F13A1 (Coagulation factor XIII A chain), Macaca mulatta [F7D3L5]

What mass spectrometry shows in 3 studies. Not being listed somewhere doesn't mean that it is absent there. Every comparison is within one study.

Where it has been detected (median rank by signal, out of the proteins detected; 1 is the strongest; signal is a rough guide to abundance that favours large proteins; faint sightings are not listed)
* thymus; #550 of 6800 (1 study)
* skin of back; #740 of 5300 (1 study)
* femoral vein; #630 of 3300 (1 study)
* carotid artery; #870 of 4500 (1 study)
* stomach; #1100 of 6600 (1 study)
* facial skin; #900 of 3400 (1 study)
* femoral artery; #940 of 3500 (1 study)
* cerebrospinal fluid; #480 of 750 (1 study)
* thyroid gland; #1400 of 5000 (1 study)
* heart; #1300 of 3300 (1 study)
* ovary; #1600 of 4400 (1 study)
* adrenal gland; #2000 of 7100 (1 study)
* aortic arch; #1700 of 4800 (1 study)
* ileocecum; #1900 of 5300 (1 study)
* spleen; #2100 of 6400 (1 study)
* lung; #2200 of 6200 (1 study)
* uterus; #2100 of 4800 (1 study)
* cecum; #2600 of 6500 (1 study)
* duodenum; #3100 of 5900 (1 study)
* frontal pole; #3500 of 6000 (1 study)
* pancreas; #3300 of 5300 (1 study)
* pituitary gland; #4000 of 7200 (1 study)
* fallopian tube; #3800 of 6400 (1 study)
* kidney; #4100 of 5900 (1 study)

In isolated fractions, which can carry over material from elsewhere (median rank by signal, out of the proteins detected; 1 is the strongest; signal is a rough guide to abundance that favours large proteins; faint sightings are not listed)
* amniotic fluid, depleted of abundant proteins; #340 of 1300 (1 study)

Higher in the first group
* ovary of female rhesus macaques | elderly (23-27 years) vs juvenile (3 years) | 2.4-fold (n=4)

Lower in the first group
* albumin-depleted amniotic fluid from pregnant rhesus macaques | gestation day 110 vs day 85 | 1.7-fold (n=7)
* albumin-depleted amniotic fluid from pregnant rhesus macaques | gestation day 135 vs day 85 | 1.7-fold (n=7)